LOC107959311, ADP/ATP translocase in Gossypium hirsutum [A0A1U8PKU8]

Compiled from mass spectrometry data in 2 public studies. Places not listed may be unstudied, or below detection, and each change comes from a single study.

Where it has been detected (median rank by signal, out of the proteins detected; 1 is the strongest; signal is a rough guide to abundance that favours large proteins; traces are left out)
• mature pollen | #44 of 4400 (1 study)
• pollen | #84 of 810 (1 study)
• pollen, binucleate microspore stage | #280 of 4500 (1 study)
• pollen, uninucleate microspore stage | #2000 of 4400 (1 study)
• leaf | #1900 of 3000 (1 study)
• pollen, tetrad stage | #2400 of 4400 (1 study)